Rattus norvegicus LOC686860, Protein LOC686860

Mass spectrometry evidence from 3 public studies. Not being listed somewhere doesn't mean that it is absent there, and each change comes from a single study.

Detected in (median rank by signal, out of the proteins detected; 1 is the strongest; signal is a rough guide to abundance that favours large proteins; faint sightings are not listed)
- INS-1 cells: no. 3000 of 5000 (1 study)

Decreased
- thapsigargin 200 nM (16 h) vs untreated — rat INS-1E insulinoma cells — 1.8x (n=2)
- thapsigargin 200 nM (24 h) vs untreated — rat INS-1E insulinoma cells — 1.9x (n=2)

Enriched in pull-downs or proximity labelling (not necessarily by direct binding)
- UV crosslinking vs no UV, after pacSph labelling — streptavidin pull-downs of pacSph-labelled sphingolipid-protein complexes from Sgpl1-knockout rat Ins1E cells — 6.5x (n=4, technical repeats)